== C47D12.2, Dymeclin in Caenorhabditis elegans ==

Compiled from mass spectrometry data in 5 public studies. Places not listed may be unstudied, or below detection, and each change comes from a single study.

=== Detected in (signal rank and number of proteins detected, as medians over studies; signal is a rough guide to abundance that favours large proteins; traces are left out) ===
- whole animal: rank 3100 of 5500 (2 studies, 2700 to 3500)
- whole organism: rank 3500 of 5300 (1 study)
- L4 larva: rank 4100 of 6000 (1 study)

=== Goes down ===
- whole adult C. elegans worms | daf-2(e1370) vs wild type, both at day 15 of adulthood | 4.3× (n=4)